**Bordetella pertussis ATP synthase subunit delta (atpH)**

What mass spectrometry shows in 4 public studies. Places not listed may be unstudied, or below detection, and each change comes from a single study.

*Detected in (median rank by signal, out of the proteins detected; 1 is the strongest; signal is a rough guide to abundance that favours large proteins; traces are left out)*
cultured cells; no. 460 of 1500 (4 studies, 330 to 900)

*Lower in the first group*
hfq deletion vs wild type, both in iron-depleted medium, in Bordetella pertussis Tohama I cultured in Steiner-Scholte medium: 2.6× (n=4)
iron-depleted vs iron-replete medium, hfq mutant, in Bordetella pertussis Tohama I cultured in Steiner-Scholte medium: 2.7× (n=4)